# Arachidonic acid metabolites in blood plasma from people without myocardial infarction

Blood plasma from people who had not had a myocardial infarction was collected as the comparison group in a study of arachidonic acid metabolism after heart attack. Arachidonic acid is converted by cyclooxygenases into prostaglandins and thromboxane, by lipoxygenases into HETEs and leukotrienes, and by cytochrome P450 enzymes into EETs and omega-hydroxylated HETEs. A targeted mass spectrometry panel measured these oxidized lipids after solvent extraction of the plasma.

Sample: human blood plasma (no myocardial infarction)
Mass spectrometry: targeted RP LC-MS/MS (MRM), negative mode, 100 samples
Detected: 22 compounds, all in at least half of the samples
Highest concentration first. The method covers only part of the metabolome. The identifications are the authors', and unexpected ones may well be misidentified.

rank	name
1	12-HETE
2	5-HETE
3	15-HETE
4	8-HETE
5	9-HETE
6	11-HETE
7	15-oxoETE
8	5-oxoETE
9	14,15-EET
10	PGD2
11	8,9-EET
12	TXB2
13	PGF2a
14	PGE2
15	19-HETE
16	PGB2
17	18-HETE
18	6-Keto-prostaglandin F1alpha
19	15d-PGJ2
20	PGJ2
21	16-HETE
22	17-HETE

Leukotriene B4 is not among the listed metabolites.